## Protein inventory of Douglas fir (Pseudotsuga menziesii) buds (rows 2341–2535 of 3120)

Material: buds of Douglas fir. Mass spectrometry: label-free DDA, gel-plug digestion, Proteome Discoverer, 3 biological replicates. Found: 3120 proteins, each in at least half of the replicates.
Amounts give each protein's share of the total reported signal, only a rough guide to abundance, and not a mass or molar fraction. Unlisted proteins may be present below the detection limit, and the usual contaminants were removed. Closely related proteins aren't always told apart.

| rank | gene or accession | description | abundance (ppm) | seen in |
| --- | --- | --- | --- | --- |
| 2341 | PSME_00020578-RA | cell division control protein 48 homolog E-like | 25 | 2/3 |
| 2342 | PSME_00011285-RA | LOW QUALITY PROTEIN: elongation factor Tu GTP-binding domain-containing protein 1 | 25 | 3/3 |
| 2343 | PSME_00023998-RA | zinc ion-binding protein, putative | 25 | 3/3 |
| 2344 | PSME_00001027-RA | coiled-coil domain-containing protein 25 | 25 | 3/3 |
| 2345 | PSME_00030532-RA | long chain acyl-CoA synthetase 1 isoform X1 | 24 | 3/3 |
| 2346 | PSME_00021353-RA | probable apyrase 1 | 24 | 3/3 |
| 2347 | PSME_00005380-RA | lysM domain-containing GPI-anchored protein 2-like | 24 | 3/3 |
| 2348 | PSME_00045632-RA | Multimeric translocon complex in the outer envelope membrane 132 | 24 | 3/3 |
| 2349 | PSME_00040188-RA | mitochondrial phosphate carrier protein 3, mitochondrial | 24 | 3/3 |
| 2350 | PSME_00003708-RA | far upstream element-binding protein 1-like | 24 | 3/3 |
| 2351 | PSME_00050490-RA | photosystem I reaction center subunit IV, chloroplastic-like | 24 | 3/3 |
| 2352 | PSME_00004217-RA | mannosyl-oligosaccharide 1,2-alpha-mannosidase MNS3 isoform X2 | 24 | 3/3 |
| 2353 | PSME_00004498-RA | coatomer subunit beta'-1-like isoform X1 | 24 | 3/3 |
| 2354 | PSME_00043045-RA | 12-oxophytodienoate reductase 2-like isoform X1 | 24 | 3/3 |
| 2355 | PSME_00005278-RA | Ferritin 4 isoform 1 | 24 | 3/3 |
| 2356 | PSME_00007110-RA | probable LRR receptor-like serine/threonine-protein kinase At1g56140 | 24 | 3/3 |
| 2357 | PSME_00001669-RA | cysteine-type peptidase, putative | 24 | 3/3 |
| 2358 | PSME_00026772-RA |  | 24 | 3/3 |
| 2359 | PSME_00038197-RA | gamma-D-glutamyl-meso-diaminopimelate peptidase | 24 | 3/3 |
| 2360 | PSME_00026527-RA | katanin p60 ATPase-containing subunit A1 | 24 | 3/3 |
| 2361 | PSME_00012283-RA | O-acyltransferase WSD1-like isoform X2 | 24 | 3/3 |
| 2362 | PSME_00030740-RA | D-isomer specific 2-hydroxyacid dehydrogenase family protein isoform 2 | 24 | 3/3 |
| 2363 | PSME_00031238-RA | alkaline/neutral invertase CINV2 | 24 | 3/3 |
| 2364 | PSME_00011670-RA | putative clathrin assembly protein At5g35200 | 24 | 3/3 |
| 2365 | PSME_00018260-RA | remodeling and spacing factor 1 isoform X1 | 24 | 3/3 |
| 2366 | PSME_00015720-RA | peroxisomal membrane protein 11C-like | 23 | 3/3 |
| 2367 | PSME_00042227-RA | cytochrome c1-2, heme protein, mitochondrial | 23 | 3/3 |
| 2368 | PSME_00006693-RA | putative transferase CAF17 homolog, mitochondrial isoform X1 | 23 | 3/3 |
| 2369 | PSME_00045596-RA | reticulocalbin-1 | 23 | 3/3 |
| 2370 | PSME_00014988-RA | UDP-glycosyltransferase 86A1 | 23 | 2/3 |
| 2371 | PSME_00007495-RA | bifunctional epoxide hydrolase 2 | 23 | 3/3 |
| 2372 | PSME_00030126-RA | universal stress protein A-like protein isoform X1 | 23 | 3/3 |
| 2373 | PSME_00043968-RA | pectinesterase | 23 | 3/3 |
| 2374 | PSME_00043872-RA | LOW QUALITY PROTEIN: phospholipase A1-IIdelta | 23 | 3/3 |
| 2375 | PSME_00027058-RA | extensin-2-like | 23 | 3/3 |
| 2376 | PSME_00000925-RA | L-ascorbate oxidase homolog isoform X1 | 23 | 3/3 |
| 2377 | PSME_00030932-RA | probable serine/threonine-protein kinase At5g41260 | 23 | 3/3 |
| 2378 | PSME_00043791-RA | Tubulin beta-1 chain | 23 | 3/3 |
| 2379 | PSME_00036654-RA | uncharacterized transmembrane protein DDB_G0289901 | 23 | 3/3 |
| 2380 | PSME_00008228-RA | glycerophosphodiester phosphodiesterase GDPDL6 | 23 | 3/3 |
| 2381 | PSME_00040985-RA | stress-related protein | 23 | 3/3 |
| 2382 | PSME_00005486-RA | E3 UFM1-protein ligase 1 homolog isoform X2 | 23 | 3/3 |
| 2383 | PSME_00045239-RA | pathogen-related protein | 23 | 3/3 |
| 2384 | PSME_00011313-RA | uncharacterized Rho GTPase-activating protein At5g61530 isoform X2 | 23 | 3/3 |
| 2385 | PSME_00050078-RA | small heat shock protein, chloroplastic-like | 23 | 2/3 |
| 2386 | PSME_00002590-RA | 4-hydroxy-tetrahydrodipicolinate synthase, chloroplastic-like | 23 | 3/3 |
| 2387 | PSME_00019890-RA | alcohol dehydrogenase, putative | 23 | 3/3 |
| 2388 | PSME_00018807-RA | lipoxygenase isoform X1 | 23 | 3/3 |
| 2389 | PSME_00030936-RA | Cellulase protein | 23 | 2/3 |
| 2390 | PSME_00031742-RA | COBRA-like protein 7 | 23 | 3/3 |
| 2391 | PSME_00039816-RA | DNA-binding protein DDB_G0278111-like isoform X2 | 23 | 3/3 |
| 2392 | PSME_00052586-RA | probable aldo-keto reductase 1 | 23 | 2/3 |
| 2393 | PSME_00009835-RA | photosystem II 47 kDa protein (chloroplast) | 23 | 3/3 |
| 2394 | PSME_00043533-RA | protein EXORDIUM-like 2 | 23 | 2/3 |
| 2395 | PSME_00048112-RA | thylakoid lumenal 15 kDa protein 1, chloroplastic | 23 | 3/3 |
| 2396 | PSME_00001927-RA | alanine aminotransferase 2 | 23 | 3/3 |
| 2397 | PSME_00023872-RA | sucrose synthase 2 | 23 | 3/3 |
| 2398 | PSME_00012560-RA | ethanolamine-phosphate cytidylyltransferase | 23 | 3/3 |
| 2399 | PSME_00016764-RA | universal stress protein A-like protein | 23 | 3/3 |
| 2400 | PSME_00028685-RA | outer envelope pore protein 16-3, chloroplastic/mitochondrial | 22 | 3/3 |
| 2401 | PSME_00001219-RA | putative formamidase C869.04 isoform X2 | 22 | 3/3 |
| 2402 | PSME_00028297-RA | vacuolar protein sorting-associated protein 26B | 22 | 3/3 |
| 2403 | PSME_00010402-RA | serine carboxypeptidase-like 42 | 22 | 3/3 |
| 2404 | PSME_00040673-RA | Uncharacterized protein isoform 1 | 22 | 3/3 |
| 2405 | PSME_00028016-RA | 2-alkenal reductase (NADP(+)-dependent)-like | 22 | 3/3 |
| 2406 | PSME_00008667-RA | peroxidase 72 | 22 | 3/3 |
| 2407 | PSME_00035511-RA | phytochrome B | 22 | 3/3 |
| 2408 | PSME_00035795-RA | phosphate metabolism protein 8-like | 22 | 3/3 |
| 2409 | PSME_00036545-RA | rho GDP-dissociation inhibitor 1-like | 22 | 3/3 |
| 2410 | PSME_00047761-RA | Momilactone A synthase | 22 | 2/3 |
| 2411 | PSME_00053923-RA | lipoamide acyltransferase component of branched-chain alpha-keto acid dehydrogenase complex, mitochondrial isoform X2 | 22 | 3/3 |
| 2412 | PSME_00012694-RA | bifunctional glutamate/proline--tRNA ligase-like isoform X2 | 22 | 3/3 |
| 2413 | PSME_00031252-RA | hypersensitive-induced response protein 1 | 22 | 3/3 |
| 2414 | PSME_00004165-RA | eukaryotic translation initiation factor 4G-like | 22 | 3/3 |
| 2415 | PSME_00010578-RA | clustered mitochondria protein homolog isoform X1 | 22 | 3/3 |
| 2416 | PSME_00024264-RA | 1,4-alpha-glucan-branching enzyme 1, chloroplastic/amyloplastic-like isoform X1 | 22 | 3/3 |
| 2417 | PSME_00014297-RA | topless-related protein 1 isoform X1 | 22 | 3/3 |
| 2418 | PSME_00047495-RA | Delta(3,5)-Delta(2,4)-dienoyl-CoA isomerase | 22 | 3/3 |
| 2419 | PSME_00046523-RA | probable protein phosphatase 2C 44 | 22 | 3/3 |
| 2420 | PSME_00036543-RA | leucine-rich repeat receptor-like protein kinase TDR isoform X1 | 22 | 3/3 |
| 2421 | PSME_00011738-RA | outer envelope protein 64, mitochondrial | 22 | 3/3 |
| 2422 | PSME_00030822-RA | peptide-N4-(N-acetyl-beta-glucosaminyl)asparagine amidase A-like isoform X2 | 22 | 3/3 |
| 2423 | PSME_00025819-RA | dentin sialophosphoprotein-like isoform X3 | 22 | 3/3 |
| 2424 | PSME_00002905-RA | heparanase-like protein 3 | 22 | 3/3 |
| 2425 | PSME_00032877-RA | probable aldo-keto reductase 1 isoform X2 | 22 | 3/3 |
| 2426 | PSME_00017374-RA | glucan endo-1,3-beta-glucosidase-like | 22 | 3/3 |
| 2427 | PSME_00014883-RA | YTH domain-containing family protein 2 | 22 | 2/3 |
| 2428 | PSME_00025231-RA | actin | 22 | 3/3 |
| 2429 | PSME_00003233-RA | pheophytinase, chloroplastic | 21 | 3/3 |
| 2430 | PSME_00013340-RA | serine/threonine-protein kinase HT1 | 21 | 3/3 |
| 2431 | PSME_00001769-RA | probable phenylalanine--tRNA ligase alpha subunit isoform X1 | 21 | 2/3 |
| 2432 | PSME_00001174-RA | photosystem II 44 kDa protein (chloroplast) | 21 | 3/3 |
| 2433 | PSME_00007411-RA | 14 kDa zinc-binding protein | 21 | 2/3 |
| 2434 | PSME_00025197-RA | protein notum homolog | 21 | 3/3 |
| 2435 | PSME_00049260-RA | low-temperature-induced 65 kDa protein-like | 21 | 3/3 |
| 2436 | PSME_00027399-RA | ketol-acid reductoisomerase, chloroplast precursor, putative | 21 | 3/3 |
| 2437 | PSME_00055208-RA | not_annotated | 21 | 3/3 |
| 2438 | PSME_00011666-RA | Senescence/dehydration-associated protein-related isoform 3 | 21 | 3/3 |
| 2439 | PSME_00036137-RA | PI-PLC X domain-containing protein At5g67130 | 21 | 3/3 |
| 2440 | PSME_00015243-RA | ATP synthase CF1 epsilon chain (chloroplast) | 21 | 3/3 |
| 2441 | PSME_00006659-RA | heat shock 70 kDa protein 14-like | 21 | 3/3 |
| 2442 | PSME_00020679-RA | glutamate--tRNA ligase, cytoplasmic | 21 | 3/3 |
| 2443 | PSME_00015091-RA | beta-glucosidase 12-like isoform X2 | 21 | 3/3 |
| 2444 | PSME_00007088-RA | probable phosphomevalonate kinase | 21 | 3/3 |
| 2445 | PSME_00039228-RA | probable receptor protein kinase TMK1 | 21 | 3/3 |
| 2446 | PSME_00024535-RA | serine hydroxymethyltransferase 3, chloroplastic-like | 21 | 3/3 |
| 2447 | PSME_00017532-RA | actin-related protein 5 | 21 | 3/3 |
| 2448 | PSME_00029794-RA | Periplasmic beta-glucosidase | 21 | 3/3 |
| 2449 | PSME_00007605-RA |  | 21 | 3/3 |
| 2450 | PSME_00004325-RA | transmembrane 9 superfamily member 1 | 21 | 3/3 |
| 2451 | PSME_00020693-RA | cell division cycle protein 48 homolog | 21 | 3/3 |
| 2452 | PSME_00000102-RA | psbP domain-containing protein 1, chloroplastic isoform X1 | 21 | 3/3 |
| 2453 | PSME_00011997-RA | plastidial pyruvate kinase 2 | 21 | 3/3 |
| 2454 | PSME_00024375-RA | probable glutamate carboxypeptidase 2 | 21 | 2/3 |
| 2455 | PSME_00022708-RA | lysosomal Pro-X carboxypeptidase-like | 21 | 3/3 |
| 2456 | PSME_00034743-RA | AP-4 complex subunit mu, partial | 21 | 3/3 |
| 2457 | PSME_00031103-RA | MA3 domain-containing protein isoform 1 | 21 | 3/3 |
| 2458 | PSME_00019312-RA | PI-PLC X domain-containing protein At5g67130 | 21 | 3/3 |
| 2459 | PSME_00008403-RA | ABC transporter B family member 19 | 20 | 3/3 |
| 2460 | PSME_00028017-RA | 2-alkenal reductase (NADP(+)-dependent)-like | 20 | 2/3 |
| 2461 | PSME_00044121-RA | feruloyl CoA ortho-hydroxylase 2-like | 20 | 2/3 |
| 2462 | PSME_00035998-RA | ras-related protein Rab11C | 20 | 3/3 |
| 2463 | PSME_00001426-RA | short-chain type dehydrogenase/reductase-like | 20 | 2/3 |
| 2464 | PSME_00029548-RA | isoamylase-type starch debranching enzyme | 20 | 3/3 |
| 2465 | PSME_00048060-RA | not_annotated | 20 | 3/3 |
| 2466 | PSME_00034990-RA | zinc finger CCCH domain-containing protein 14-like | 20 | 2/3 |
| 2467 | PSME_00010900-RA | beta-galactosidase 9 | 20 | 3/3 |
| 2468 | PSME_00000378-RA | calponin homology domain-containing protein DDB_G0272472 | 20 | 3/3 |
| 2469 | PSME_00030246-RA | intron-binding protein aquarius isoform X1 | 20 | 3/3 |
| 2470 | PSME_00046692-RA | LOW QUALITY PROTEIN: putative amidase C869.01 | 20 | 3/3 |
| 2471 | PSME_00036875-RA | AP-1 complex subunit gamma-2 | 20 | 3/3 |
| 2472 | PSME_00029555-RA | folic acid synthesis protein fol1-like isoform X3 | 20 | 3/3 |
| 2473 | PSME_00002451-RA | RNA polymerase II degradation factor 1-like isoform X3 | 20 | 3/3 |
| 2474 | PSME_00046482-RA | phosphoenolpyruvate carboxylase 4 isoform X2 | 20 | 3/3 |
| 2475 | PSME_00029234-RA | pyruvate decarboxylase 2 | 20 | 3/3 |
| 2476 | PSME_00029766-RA | GHMP kinase-related family protein | 20 | 3/3 |
| 2477 | PSME_00019467-RA | splicing factor U2af large subunit B-like isoform X2 | 20 | 3/3 |
| 2478 | PSME_00039780-RA | 1-aminocyclopropane-1-carboxylate oxidase 5-like | 20 | 3/3 |
| 2479 | PSME_00015374-RA | DNA mismatch repair protein MSH7 isoform X1 | 20 | 2/3 |
| 2480 | PSME_00030771-RA | L-gulonolactone oxidase-like | 20 | 3/3 |
| 2481 | PSME_00010984-RA | enhancer of mRNA-decapping protein 4 | 20 | 3/3 |
| 2482 | PSME_00028086-RA | RNA-binding protein 39 | 20 | 3/3 |
| 2483 | PSME_00004352-RA |  | 20 | 2/3 |
| 2484 | PSME_00028919-RA | probable signal peptidase complex subunit 2 | 20 | 3/3 |
| 2485 | PSME_00048830-RA | 30S ribosomal protein S13, chloroplastic-like | 20 | 3/3 |
| 2486 | PSME_00002903-RA | heparanase, putative | 20 | 3/3 |
| 2487 | PSME_00037349-RA | spartin-like | 20 | 3/3 |
| 2488 | PSME_00006654-RA | 3-ketoacyl-CoA thiolase 2, peroxisomal | 20 | 3/3 |
| 2489 | PSME_00028970-RA | peroxisomal (S)-2-hydroxy-acid oxidase GLO4-like | 20 | 3/3 |
| 2490 | PSME_00000960-RA | expansin-A1 | 20 | 3/3 |
| 2491 | PSME_00045246-RA | glycogen phosphorylase 1 | 20 | 3/3 |
| 2492 | PSME_00037374-RA | glucan endo-1,3-beta-glucosidase-like | 20 | 3/3 |
| 2493 | PSME_00025480-RA | callose synthase 3 | 20 | 3/3 |
| 2494 | PSME_00013096-RA | 2-oxoglutarate dehydrogenase, mitochondrial-like | 20 | 3/3 |
| 2495 | PSME_00042707-RA | gibberellic acid methyltransferase 2 | 20 | 3/3 |
| 2496 | PSME_00041357-RA | Histone superfamily protein | 20 | 3/3 |
| 2497 | PSME_00046314-RA | 50S ribosomal protein L18, chloroplast precursor, putative | 19 | 3/3 |
| 2498 | PSME_00054504-RA | Heterodimeric geranylgeranyl pyrophosphate synthase small subunit | 19 | 3/3 |
| 2499 | PSME_00007401-RA | 40S ribosomal protein S3-3 | 19 | 3/3 |
| 2500 | PSME_00041395-RA |  | 19 | 3/3 |
| 2501 | PSME_00008674-RA | 50S ribosomal protein L27, chloroplastic | 19 | 3/3 |
| 2502 | PSME_00001221-RA | alcohol dehydrogenase-like 4-like | 19 | 3/3 |
| 2503 | PSME_00022759-RA | quinone oxidoreductase-like protein 2 homolog | 19 | 3/3 |
| 2504 | PSME_00016123-RA | IAA-amino acid hydrolase ILR1-like 6 | 19 | 3/3 |
| 2505 | PSME_00055559-RA | 3-oxo-Delta(4,5)-steroid 5-beta-reductase | 19 | 3/3 |
| 2506 | PSME_00004919-RA | chaperone protein ClpB3, mitochondrial | 19 | 3/3 |
| 2507 | PSME_00014810-RA | DEAD-box ATP-dependent RNA helicase 7 | 19 | 2/3 |
| 2508 | PSME_00019910-RA | probable protein arginine N-methyltransferase 3 | 19 | 3/3 |
| 2509 | PSME_00034191-RA | peroxidase 4-like | 19 | 3/3 |
| 2510 | PSME_00000020-RA | NAD(P)-binding Rossmann-fold superfamily protein isoform 1 | 19 | 3/3 |
| 2511 | PSME_00026047-RA | disease resistance response protein 206 | 19 | 3/3 |
| 2512 | PSME_00039272-RA | glutathione S-transferase F10-like | 19 | 2/3 |
| 2513 | PSME_00001415-RA | argininosuccinate lyase, chloroplastic | 19 | 3/3 |
| 2514 | PSME_00022454-RA |  | 19 | 3/3 |
| 2515 | PSME_00030537-RA | UPF0051 protein ABCI8, chloroplastic | 19 | 3/3 |
| 2516 | PSME_00006287-RA | deoxyhypusine synthase, putative | 19 | 3/3 |
| 2517 | PSME_00011312-RA | plastidic glucose transporter 4-like | 19 | 3/3 |
| 2518 | PSME_00044559-RA | Quinone reductase family protein | 19 | 3/3 |
| 2519 | PSME_00021289-RA | phosphoenolpyruvate carboxylase 4 | 19 | 2/3 |
| 2520 | PSME_00051470-RA | hydroxyphenylpyruvate reductase-like, partial | 19 | 3/3 |
| 2521 | PSME_00004871-RA | alpha-galactosidase 1-like isoform X1 | 19 | 3/3 |
| 2522 | PSME_00049784-RA | light-regulated protein | 19 | 3/3 |
| 2523 | PSME_00039344-RA | UDP-glycosyltransferase 85A2-like | 19 | 3/3 |
| 2524 | PSME_00008890-RA | asparagine synthetase | 18 | 3/3 |
| 2525 | PSME_00006706-RA | acyl-coenzyme A oxidase 4, peroxisomal | 18 | 3/3 |
| 2526 | PSME_00008032-RA | heat-shock protein, putative | 18 | 3/3 |
| 2527 | PSME_00019374-RA | vacuolar protein sorting-associated protein VTA1 homolog | 18 | 3/3 |
| 2528 | PSME_00030831-RA | peroxisomal (S)-2-hydroxy-acid oxidase GLO1-like | 18 | 3/3 |
| 2529 | PSME_00005592-RA | 26S proteasome non-ATPase regulatory subunit 6 | 18 | 2/3 |
| 2530 | PSME_00009823-RA | UDP-glycosyltransferase 74F2-like | 18 | 3/3 |
| 2531 | PSME_00023140-RA | purple acid phosphatase 23 isoform X2 | 18 | 2/3 |
| 2532 | PSME_00032049-RA | NADH dehydrogenase | 18 | 3/3 |
| 2533 | PSME_00008322-RA | probable pectinesterase/pectinesterase inhibitor 51 | 18 | 3/3 |
| 2534 | PSME_00045999-RA | epoxide hydrolase 4-like isoform X2 | 18 | 3/3 |
| 2535 | PSME_00052084-RA | photosystem II 22 kDa protein, chloroplastic-like | 18 | 3/3 |